## FGB – Fibrinogen beta chain in Canis lupus [F1PGS2]

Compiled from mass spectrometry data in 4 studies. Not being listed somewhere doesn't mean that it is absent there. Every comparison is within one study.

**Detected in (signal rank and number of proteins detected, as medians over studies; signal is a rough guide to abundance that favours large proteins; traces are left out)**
mammary tumor: #80 of 2000 (1 study)
cerebrospinal fluid: #120 of 1000 (1 study)
mammary gland stroma: #70 of 160 (1 study)

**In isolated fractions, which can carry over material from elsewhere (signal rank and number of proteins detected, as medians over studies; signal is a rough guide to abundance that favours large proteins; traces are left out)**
cerebrospinal fluid, extracellular vesicles: #24 of 1300 (1 study)
cerebrospinal fluid, SEC fraction 4: #39 of 1100 (1 study)
cerebrospinal fluid, SEC fraction 5: #110 of 1200 (1 study)
cerebrospinal fluid, depleted of abundant proteins: #180 of 1100 (1 study)
distal colon, mucus: #980 of 3600 (1 study)

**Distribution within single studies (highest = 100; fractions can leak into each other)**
fractions of cerebrospinal fluid: extracellular vesicles 100, SEC fraction 4 69, whole 15, SEC fraction 5 13, down to depleted of abundant proteins 7

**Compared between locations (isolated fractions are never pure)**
pooled cerebrospinal fluid from dogs; SEC fraction 3 (EV-enriched) vs intact CSF: 6.6-fold higher (n=3)
pooled cerebrospinal fluid from dogs; SEC fraction 3 vs SEC fraction 5: 5.7-fold higher (n=3)